Title: Bos taurus DnaJ heat shock protein family (Hsp40) member A4 (DNAJA4) [F1N6Q0]

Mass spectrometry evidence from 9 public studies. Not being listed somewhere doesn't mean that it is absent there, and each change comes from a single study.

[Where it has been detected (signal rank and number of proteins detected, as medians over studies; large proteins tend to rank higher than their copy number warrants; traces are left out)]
* embryo | rank 520 of 1700 (1 study)
* 8-12 cell embryo | rank 570 of 1600 (1 study)
* 4-6 cell embryo | rank 640 of 1600 (1 study)
* sperm | rank 880 of 1700 (3 studies, 820 to 1200)
* arcuate nucleus | rank 1500 of 4300 (1 study)
* testis | rank 2700 of 4400 (1 study)
* kidney | rank 3400 of 5200 (1 study)

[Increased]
* conventional differentiation medium vs undifferentiated myoblasts in myoblast medium, in primary bovine myoblast lines derived from skeletal muscle and expanded in culture: 1.5× (n=2)

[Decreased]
* blastocyst vs 8-12 cell stage, in pools of 4 in vivo-developed embryos from Holstein donor cows: 3.1× (n=4)